# LPU83_2240 (Putative conserved protein), Rhizobium favelukesii [W6R9F3]

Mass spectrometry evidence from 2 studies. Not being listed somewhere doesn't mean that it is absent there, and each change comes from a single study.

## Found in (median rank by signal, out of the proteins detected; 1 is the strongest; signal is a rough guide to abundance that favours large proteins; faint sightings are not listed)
  cultured cells — #540 of 3300 (1 study)

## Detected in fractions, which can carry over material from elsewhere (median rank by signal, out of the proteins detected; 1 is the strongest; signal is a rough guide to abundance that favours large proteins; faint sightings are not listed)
  cultured cells, membranes — #410 of 2800 (1 study)
  cultured cells, culture medium — #300 of 1000 (1 study)